## BP2073 PNPLA domain-containing protein in Bordetella pertussis

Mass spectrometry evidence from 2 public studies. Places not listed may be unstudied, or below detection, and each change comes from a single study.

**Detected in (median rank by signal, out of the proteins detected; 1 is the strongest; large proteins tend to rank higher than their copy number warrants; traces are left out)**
cultured cells: #810 of 2300 (1 study)

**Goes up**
Bordetella pertussis Tohama I cultured in Steiner-Scholte medium; iron-depleted vs iron-replete medium, wild type: 250x (n=4)
Bordetella pertussis Tohama I cultured in Steiner-Scholte medium; iron-depleted vs iron-replete medium, hfq mutant: 2.1x (n=4)

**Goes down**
Bordetella pertussis Tohama I cultured in Steiner-Scholte medium; hfq deletion vs wild type, both in iron-depleted medium: 140x (n=4)